**WD repeat-containing protein, putative (PF3D7_1104500), Plasmodium falciparum**

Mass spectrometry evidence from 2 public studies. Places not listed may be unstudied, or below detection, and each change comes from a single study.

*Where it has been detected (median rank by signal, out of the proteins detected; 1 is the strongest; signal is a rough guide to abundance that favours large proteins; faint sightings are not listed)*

  stage V gametocytes; no. 840 of 2300 (1 study)
  cultured cells; no. 1400 of 4200 (1 study)

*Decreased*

  GID2 knockout vs wild type — Plasmodium falciparum parasites in cultured human red blood cells, whole cell lysate — 3.4-fold (n=5)
  DPL deletion vs wild type, day 6 — Plasmodium falciparum IGP2 gametocytes in cultured human red blood cells — 5.3-fold (n=4)
  DPL deletion vs wild type, day 9 — Plasmodium falciparum IGP2 gametocytes in cultured human red blood cells — 7.9-fold (n=4)
  DPL deletion vs wild type, day 12 — Plasmodium falciparum IGP2 gametocytes in cultured human red blood cells — 9.7-fold (n=4)